# Chlorocebus sabaeus PDCD5 – Programmed cell death 5

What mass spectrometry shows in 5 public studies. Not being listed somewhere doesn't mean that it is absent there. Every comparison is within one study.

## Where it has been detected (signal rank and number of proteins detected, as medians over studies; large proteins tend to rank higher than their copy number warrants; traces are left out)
* COS-7 cells; #840 of 7900 (1 study)
* Vero E6 cells (Chlorocebus sabaeus with Severe acute respiratory syndrome coronavirus 2); #2000 of 4300 (4 studies, 790 to 3800)
* Vero E6 cells; #4000 of 6100 (1 study)